**Uncharacterized protein tam11 (tam11) in Schizosaccharomyces pombe**

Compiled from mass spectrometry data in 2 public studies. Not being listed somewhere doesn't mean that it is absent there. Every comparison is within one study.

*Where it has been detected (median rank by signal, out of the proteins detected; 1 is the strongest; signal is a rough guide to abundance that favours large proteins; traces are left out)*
* cultured cells | rank 1200 of 2300 (1 study)

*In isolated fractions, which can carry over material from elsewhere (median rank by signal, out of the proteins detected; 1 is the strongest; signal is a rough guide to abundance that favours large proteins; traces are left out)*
* cultured cells, culture medium | rank 110 of 2800 (1 study)

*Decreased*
* phosphate starvation for 12 h vs phosphate-replete medium [culture medium of Schizosaccharomyces pombe cells grown in defined synthetic medium for 12 h]: 2x (n=3)